== Protein abundance in livers of control-ASO-treated mice fed a choline-deficient, L-amino acid-defined high-fat diet (Cideb arm) (1 to 262 of 8937) ==

This group of mice ate a choline-deficient, L-amino acid-defined, high-fat diet (CDAHFD), which induces steatohepatitis with fibrosis in a few weeks. They were injected with a non-targeting control antisense oligonucleotide (ASO) and are the comparison group for animals given an ASO against Cideb, a lipid-droplet protein that promotes droplet fusion and the lipidation of very-low-density lipoprotein in hepatocytes. Whole liver was profiled.

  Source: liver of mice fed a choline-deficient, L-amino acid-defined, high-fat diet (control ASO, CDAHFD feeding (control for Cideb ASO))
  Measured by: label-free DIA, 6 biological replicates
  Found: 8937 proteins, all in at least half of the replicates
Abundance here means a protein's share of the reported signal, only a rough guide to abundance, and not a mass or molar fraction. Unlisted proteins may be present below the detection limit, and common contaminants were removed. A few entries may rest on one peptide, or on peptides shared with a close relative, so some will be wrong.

Fabp1 (Fatty acid-binding protein, liver): 5.2%; Hba (Hemoglobin subunit alpha): 3.7%; Hbb-b1 (Hemoglobin subunit beta-1): 3.4%; Mup6/Mup17/Mup18/… (Major urinary protein 6): 1.7%; Bhmt/Bhmt2 (Betaine--homocysteine S-methyltransferase 1): 1.7%; Cps1 (Carbamoyl-phosphate synthase [ammonia], mitochondrial): 1.5%; Gstp1 (Glutathione S-transferase P 1): 1.4%; Ca3 (Carbonic anhydrase 3): 1.1%; Eef1a1 (Elongation factor 1-alpha 1): 1%; Mgst1 (Microsomal glutathione S-transferase 1): 0.94%; Alb (Albumin): 0.9%; H4c1 (Histone H4): 0.82%; Actb/Actg1 (Actin, cytoplasmic 1): 0.77%; Gapdh (Glyceraldehyde-3-phosphate dehydrogenase): 0.72%; Selenbp1/Selenbp2 (Methanethiol oxidase): 0.72%; Hmgcs2 (Hydroxymethylglutaryl-CoA synthase, mitochondrial): 0.67%; Ass1 (Argininosuccinate synthase): 0.66%; Gstm1 (Glutathione S-transferase Mu 1): 0.65%; Atp5f1b (ATP synthase F(1) complex catalytic subunit beta, mitochondrial): 0.64%; Ces3a (Carboxylesterase 3A): 0.62%; Calr (Calreticulin): 0.58%; Prdx1 (Peroxiredoxin-1): 0.57%; Arg1 (Arginase-1): 0.56%.
Adh1 (Alcohol dehydrogenase 1): 0.55%; Atp5f1a (ATP synthase F(1) complex subunit alpha, mitochondrial): 0.53%; Hspa5 (Endoplasmic reticulum chaperone BiP): 0.52%; Ugt2b1 (UDP-glucuronosyltransferase): 0.52%; Rgn (Regucalcin): 0.5%; Aldob (Fructose-bisphosphate aldolase B): 0.48%; P4hb (Protein disulfide-isomerase): 0.47%; Etfa (Electron transfer flavoprotein subunit alpha, mitochondrial): 0.45%; Otc (Ornithine transcarbamylase, mitochondrial): 0.44%; Ahcy (Adenosylhomocysteinase): 0.43%; Gpx1 (Glutathione peroxidase 1): 0.43%; Ldha (L-lactate dehydrogenase A chain): 0.43%; Acaa2 (3-ketoacyl-CoA thiolase, mitochondrial): 0.42%; Sord (Sorbitol dehydrogenase): 0.41%; Scp2 (Sterol carrier protein 2): 0.41%; Dbi (Acyl-CoA-binding protein): 0.4%; Slc25a31/Slc25a5/Slc25a4 (ADP/ATP translocase 4): 0.39%; Got2 (Aspartate aminotransferase, mitochondrial): 0.38%; H2bc14/H2bc3/H2bc4/… (Histone H2B type 1-M): 0.38%; Aldh2 (Aldehyde dehydrogenase, mitochondrial): 0.38%; Prdx4 (Peroxiredoxin-4): 0.36%; Hsp90aa1/Hsp90ab1 (Heat shock protein HSP 90-alpha): 0.36%; Glud1 (Glutamate dehydrogenase 1, mitochondrial): 0.35%.
Cyb5a (Cytochrome b5): 0.33%; Uox (Uricase): 0.32%; Aldh1a1 (Aldehyde dehydrogenase 1A1): 0.32%; Ppia (Peptidyl-prolyl cis-trans isomerase A): 0.32%; Mdh2 (Malate dehydrogenase, mitochondrial): 0.31%; Fah (Fumarylacetoacetase): 0.3%; Mup17 (Major urinary protein 17): 0.29%; Krt8 (Keratin, type II cytoskeletal 8): 0.29%; Etfb (Electron transfer flavoprotein subunit beta): 0.28%; Ephx2 (Bifunctional epoxide hydrolase 2): 0.26%; Mdh1 (Malate dehydrogenase, cytoplasmic): 0.26%; Hspe1 (10 kDa heat shock protein, mitochondrial): 0.25%; Ppib (Peptidyl-prolyl cis-trans isomerase B): 0.25%; Nudt7 (Peroxisomal coenzyme A diphosphatase NUDT7): 0.24%; Hsd17b6/Rdh7 (17-beta-hydroxysteroid dehydrogenase type 6): 0.24%; Hpd (4-hydroxyphenylpyruvate dioxygenase): 0.24%; Ugt1a2/Ugt1a9/Ugt1a7/… (UDP-glucuronosyltransferase 1-2): 0.24%; H1-2 (Histone H1.2): 0.23%; Gsta3 (Glutathione S-transferase A3): 0.23%; Fbp1 (Fructose-1,6-bisphosphatase 1): 0.23%; Ywhae (14-3-3 protein epsilon): 0.23%; Acta2/Actg2/Acta1/… (Actin, aortic smooth muscle): 0.22%; Hspd1 (60 kDa heat shock protein, mitochondrial): 0.22%.
Slc25a3 (Solute carrier family 25 member 3): 0.22%; Apoa1 (Apolipoprotein A-I): 0.21%; Cat (Catalase): 0.21%; Sardh (Sarcosine dehydrogenase, mitochondrial): 0.2%; Krt18 (Keratin, type I cytoskeletal 18): 0.2%; Cyp2d9 (Cytochrome P450 2D9): 0.2%; Acsl1 (Long-chain-fatty-acid--CoA ligase 1): 0.2%; Txn (Thioredoxin): 0.2%; Mup8 (Major urinary protein 8): 0.2%; Pgk1 (Phosphoglycerate kinase 1): 0.2%; Rdh16/Rdh7 (Retinol dehydrogenase 16): 0.19%; Prdx6 (Peroxiredoxin-6): 0.19%; Pdia3 (Protein disulfide-isomerase A3): 0.19%; Acat1 (Acetyl-CoA acetyltransferase, mitochondrial): 0.19%; Rps27a (Ubiquitin-ribosomal protein eS31 fusion protein): 0.19%; Hsd11b1 (11-beta-hydroxysteroid dehydrogenase 1): 0.19%; Ces1d (Carboxylesterase 1D): 0.19%; Rida (2-iminobutanoate/2-iminopropanoate deaminase): 0.19%; Glul (Glutamine synthetase): 0.19%; Cox4i1 (Cytochrome c oxidase subunit 4 isoform 1, mitochondrial): 0.18%; Rpl27a (Large ribosomal subunit protein uL15): 0.18%; H1-4 (Histone H1.4): 0.18%; Mttp (Microsomal triglyceride transfer protein large subunit): 0.18%.
Eno1 (Alpha-enolase): 0.18%; Gstz1 (Maleylacetoacetate isomerase): 0.18%; Cyp2e1 (Cytochrome P450 2E1): 0.17%; Rps3 (Small ribosomal subunit protein uS3): 0.17%; Mat1a (S-adenosylmethionine synthase isoform type-1): 0.17%; Akr1c6 (Estradiol 17 beta-dehydrogenase 5): 0.17%; Nme1 (Nucleoside diphosphate kinase A): 0.17%; Cyp2d26 (Cytochrome P450 2D26): 0.17%; Atp5pb (ATP synthase peripheral stalk subunit b, mitochondrial): 0.17%; Mup20 (Major urinary protein 20): 0.17%; Acat2 (Acetyl-CoA acetyltransferase, cytosolic): 0.16%; Rps25 (Small ribosomal subunit protein eS25): 0.16%; Asl (Argininosuccinate lyase): 0.16%; Cyp2d10 (Cytochrome P450 2D10): 0.15%; Inmt (Indolethylamine N-methyltransferase): 0.15%; H3-3a/H3-5/H3c2/… (Histone H3.3): 0.15%; Gnmt (Glycine N-methyltransferase): 0.15%; Hsp90b1 (Endoplasmin): 0.15%; Ugt2b17 (UDP-glucuronosyltransferase 2B17): 0.15%; Ces3b (Carboxylesterase 3B): 0.15%; Prdx5 (Peroxiredoxin-5, mitochondrial): 0.15%; Tf (Serotransferrin): 0.15%; Hadhb (Trifunctional enzyme subunit beta, mitochondrial): 0.14%.
Aldh1l1 (Cytosolic 10-formyltetrahydrofolate dehydrogenase): 0.14%; Cyp2a12 (Cytochrome P450 2A12): 0.14%; Serpina1d (Alpha-1-antitrypsin 1-4): 0.14%; Mug2 (Murinoglobulin-2): 0.14%; Rps10 (Small ribosomal subunit protein eS10): 0.14%; Hsd17b4 (Peroxisomal multifunctional enzyme type 2): 0.14%; Idh1 (Isocitrate dehydrogenase [NADP] cytoplasmic): 0.14%; Hspa8 (Heat shock cognate 71 kDa protein): 0.14%; Acadm (Medium-chain specific acyl-CoA dehydrogenase, mitochondrial): 0.14%; Cyb5b (Cytochrome b5 type B): 0.13%; Tkfc (Triokinase/FMN cyclase): 0.13%; Tubb5/Tubb4a/Tubb4b (Tubulin beta-5 chain): 0.13%; Aldh6a1 (Methylmalonate-semialdehyde/malonate-semialdehyde dehydrogenase [acylating], mitochondrial): 0.13%; Acat3 (Acetyl-Coenzyme A acetyltransferase 3): 0.13%; Glo1 (Lactoylglutathione lyase): 0.13%; Tuba1b/Tuba1c/Tuba3a/… (Tubulin alpha-1B chain): 0.13%; Ptms (Parathymosin): 0.13%; Mup4/Mup3 (Major urinary protein 4): 0.13%; Acadl (Long-chain specific acyl-CoA dehydrogenase, mitochondrial): 0.12%; Bdh1 (D-beta-hydroxybutyrate dehydrogenase, mitochondrial): 0.12%; Hadha (Trifunctional enzyme subunit alpha, mitochondrial): 0.12%; Atp5po (ATP synthase peripheral stalk subunit OSCP, mitochondrial): 0.12%; Pcbd1 (Pterin-4-alpha-carbinolamine dehydratase): 0.12%.
Pdia6 (Protein disulfide-isomerase A6): 0.12%; Acads (Short-chain specific acyl-CoA dehydrogenase, mitochondrial): 0.12%; Tmt1b (Thiol S-methyltransferase TMT1B): 0.12%; Atp5mf (ATP synthase F(0) complex subunit f, mitochondrial): 0.12%; Sult2a8 (Sulfotransferase 2A8): 0.12%; Eif4a1 (Eukaryotic initiation factor 4A-I): 0.12%; Stard10 (START domain-containing protein 10): 0.12%; Pah (Phenylalanine-4-hydroxylase): 0.12%; Haao (3-hydroxyanthranilate 3,4-dioxygenase): 0.12%; Adk (Adenosine kinase): 0.11%; Tpi1 (Triosephosphate isomerase): 0.11%; Tst (Thiosulfate sulfurtransferase): 0.11%; Acsf2 (Medium-chain acyl-CoA ligase ACSF2, mitochondrial): 0.11%; Tkt (Transketolase): 0.11%; Atp5f1c (ATP synthase F(1) complex subunit gamma, mitochondrial): 0.11%; Rps28 (Small ribosomal subunit protein eS28): 0.11%; Hspa9 (Stress-70 protein, mitochondrial): 0.11%; Hsd17b10 (3-hydroxyacyl-CoA dehydrogenase type-2): 0.11%; Lap3 (Cytosol aminopeptidase): 0.11%; Hnrnpa2b1 (Heterogeneous nuclear ribonucleoproteins A2/B1): 0.1%; Rpl14 (Large ribosomal subunit protein eL14): 0.1%; Pcbp1 (Poly(rC)-binding protein 1): 0.1%; Dmgdh (Dimethylglycine dehydrogenase, mitochondrial): 0.1%.
Eef2 (Elongation factor 2): 0.1%; Pygl (Glycogen phosphorylase, liver form): 0.1%; Tubal3/Tuba1b/Tuba1c/… (Tubulin alpha chain-like 3): 0.1%; Qdpr (Dihydropteridine reductase): 0.1%; Pc (Pyruvate carboxylase, mitochondrial): 0.1%; Csad (Cysteine sulfinic acid decarboxylase): 0.1%; Gpd1 (Glycerol-3-phosphate dehydrogenase [NAD(+)], cytoplasmic): 0.1%; Arf5 (ADP-ribosylation factor 5): 0.099%; Atp5me (ATP synthase F(0) complex subunit e, mitochondrial): 0.097%; Ppa1 (Inorganic pyrophosphatase): 0.097%; Rps14 (Small ribosomal subunit protein uS11): 0.096%; Aldh4a1 (Delta-1-pyrroline-5-carboxylate dehydrogenase, mitochondrial): 0.096%; Akr1a1 (Aldo-keto reductase family 1 member A1): 0.096%; Ugp2 (UTP--glucose-1-phosphate uridylyltransferase): 0.096%; Ywhaz (14-3-3 protein zeta/delta): 0.096%; Serpina3k (Serine protease inhibitor A3K): 0.096%; Rpl26 (Large ribosomal subunit protein uL24): 0.095%; Akr1c14 (3-alpha-hydroxysteroid dehydrogenase type 1): 0.095%; Rps3a (Small ribosomal subunit protein eS1): 0.095%; Fmo5 (Flavin-containing monooxygenase 5): 0.094%; Hsd17b13 (17-beta-hydroxysteroid dehydrogenase 13): 0.094%; Esd (S-formylglutathione hydrolase): 0.094%; Rpl22 (Large ribosomal subunit protein eL22): 0.093%.
Glyat (Glycine N-acyltransferase): 0.093%; Echs1 (Enoyl-CoA hydratase, mitochondrial): 0.092%; Ctsb (Cathepsin B): 0.092%; Rps18 (Small ribosomal subunit protein uS13): 0.092%; Cfl1/Cfl2 (Cofilin-1): 0.091%; Cyb5r3 (NADH-cytochrome b5 reductase 3): 0.091%; Gulo (L-gulonolactone oxidase): 0.091%; Lrrc59 (Leucine-rich repeat-containing protein 59): 0.091%; Rps7 (Small ribosomal subunit protein eS7): 0.09%; Ak3 (GTP:AMP phosphotransferase AK3, mitochondrial): 0.089%; Grhpr (Glyoxylate reductase/hydroxypyruvate reductase): 0.089%; Pgrmc1 (Membrane-associated progesterone receptor component 1): 0.088%; Atp5pd (ATP synthase peripheral stalk subunit d, mitochondrial): 0.088%; Vdac1 (Non-selective voltage-gated ion channel VDAC1): 0.088%; Uroc1 (Urocanate hydratase): 0.088%; Got1 (Aspartate aminotransferase, cytoplasmic): 0.087%; Aco2 (Aconitate hydratase, mitochondrial): 0.086%; Cltc (Clathrin heavy chain 1): 0.086%; Atp5f1d (ATP synthase F(1) complex subunit delta, mitochondrial): 0.086%; Ugt2b34 (UDP-glucuronosyltransferase): 0.086%; Ugt2a3 (UDP-glucuronosyltransferase 2A3): 0.085%; H2ac12/H2ac7/H2ac15/… (Histone H2A type 1-H): 0.085%; Hadh (Hydroxyacyl-coenzyme A dehydrogenase, mitochondrial): 0.085%.
Pck1 (Phosphoenolpyruvate carboxykinase, cytosolic [GTP]): 0.085%; Aldh7a1 (Alpha-aminoadipic semialdehyde dehydrogenase): 0.084%; Mtco2 (Cytochrome c oxidase subunit 2): 0.084%; Maob (Amine oxidase [flavin-containing] B): 0.084%; Hgd (Homogentisate 1,2-dioxygenase): 0.083%; Hpx (Hemopexin): 0.083%; Slc27a2 (Long-chain fatty acid transport protein 2): 0.082%; Aadac (Arylacetamide deacetylase): 0.082%; Ak2 (Adenylate kinase 2, mitochondrial): 0.082%; Gsto1 (Glutathione S-transferase omega-1): 0.081%; Ces1f (Carboxylesterase 1F): 0.081%; Eci1 (Enoyl-CoA delta isomerase 1, mitochondrial): 0.081%; Nipsnap1 (Protein NipSnap homolog 1): 0.081%; Pbld2 (Phenazine biosynthesis-like domain-containing protein 2): 0.08%; Rps16 (Small ribosomal subunit protein uS9): 0.08%; Rpl7a (Large ribosomal subunit protein eL8): 0.079%; Apoe (Apolipoprotein E): 0.079%; Uqcrc1 (Cytochrome b-c1 complex subunit 1, mitochondrial): 0.079%; Hnrnpk (Heterogeneous nuclear ribonucleoprotein K): 0.079%; Anxa5 (Annexin A5): 0.079%; Mthfd1 (C-1-tetrahydrofolate synthase, cytoplasmic): 0.079%; Vcp (Transitional endoplasmic reticulum ATPase): 0.078%; Rack1 (Small ribosomal subunit protein RACK1): 0.078%.
Gm4952 (Glycine N-acyltransferase-like protein): 0.077%; Acaa1b/Acaa1a (3-ketoacyl-CoA thiolase B, peroxisomal): 0.077%; Sdha (Succinate dehydrogenase [ubiquinone] flavoprotein subunit, mitochondrial): 0.077%; Oat (Ornithine aminotransferase, mitochondrial): 0.076%; Agxt (Alanine--glyoxylate aminotransferase): 0.076%; Rpsa (Small ribosomal subunit protein uS2): 0.076%; Sod2 (Superoxide dismutase [Mn], mitochondrial): 0.075%; Atp5pf (ATP synthase peripheral stalk subunit F6, mitochondrial): 0.075%; Rdx (Radixin): 0.074%; Agxt2 (Alanine--glyoxylate aminotransferase 2, mitochondrial): 0.074%; Fkbp2 (Peptidyl-prolyl cis-trans isomerase FKBP2): 0.074%; Rps8 (Small ribosomal subunit protein eS8): 0.074%; Gcdh (Glutaryl-CoA dehydrogenase, mitochondrial): 0.073%; Rps13 (Small ribosomal subunit protein uS15): 0.073%; Vim (Vimentin): 0.073%; Hp (Haptoglobin): 0.073%; Rplp2 (Large ribosomal subunit protein P2): 0.073%; Rpl27 (Large ribosomal subunit protein eL27): 0.072%; Hnrnpa3 (Heterogeneous nuclear ribonucleoprotein A3): 0.072%; Uqcrc2 (Cytochrome b-c1 complex subunit 2, mitochondrial): 0.071%; Pebp1 (Phosphatidylethanolamine-binding protein 1): 0.071%; Eif5a2/Eif5a (Eukaryotic translation initiation factor 5A-2): 0.071%; Rps12 (Small ribosomal subunit protein eS12): 0.07%.
Hoga1 (4-hydroxy-2-oxoglutarate aldolase, mitochondrial): 0.069%; Sult1a1 (Sulfotransferase 1A1): 0.069%; Bphl (Serine hydrolase BPHL): 0.069%; Cyp2c54/Cyp2c50/Cyp2c37 (Cytochrome P450 2C54): 0.069%; Apoa4 (Apolipoprotein A-IV): 0.068%; Nme2 (Nucleoside diphosphate kinase B): 0.068%; Pgm1 (Phosphoglucomutase-1): 0.067%; Gpt (Alanine aminotransferase 1): 0.067%; Slc27a5 (Long-chain fatty acid transport protein 5): 0.067%.

Hemoglobin alpha and beta chains rank just below liver fatty acid-binding protein, reflecting blood retained in the tissue, so their rank depends partly on how well the liver was drained. Behind them come typical hepatocyte proteins such as major urinary proteins, betaine-homocysteine methyltransferase, carbamoyl-phosphate synthase 1 and carbonic anhydrase 3.